Title: SCO5176 Reductase in Streptomyces coelicolor

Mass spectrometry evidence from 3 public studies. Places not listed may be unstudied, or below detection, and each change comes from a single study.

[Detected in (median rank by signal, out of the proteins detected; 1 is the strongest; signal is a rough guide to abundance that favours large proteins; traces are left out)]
* cultured cells — rank 820 of 2100 (2 studies, 240 to 1400)

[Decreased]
* M1152 vs M145 at 33 h after inoculation, in mycelium of Streptomyces coelicolor M1152 from batch fermentations vs mycelium of Streptomyces coelicolor M145 from batch fermentations: 3.7-fold (n=3)
* strain 2H1I vs wild type, in Streptomyces coelicolor colonies grown on SFM agar: 10-fold (n=3)
* strain 8H1B vs wild type, in Streptomyces coelicolor colonies grown on SFM agar: 2.4-fold (n=3)
* strain 9H1A vs wild type, in Streptomyces coelicolor colonies grown on SFM agar: 8.8-fold (n=3)
* strain 9H1B vs wild type, in Streptomyces coelicolor colonies grown on SFM agar: 2.6-fold (n=3)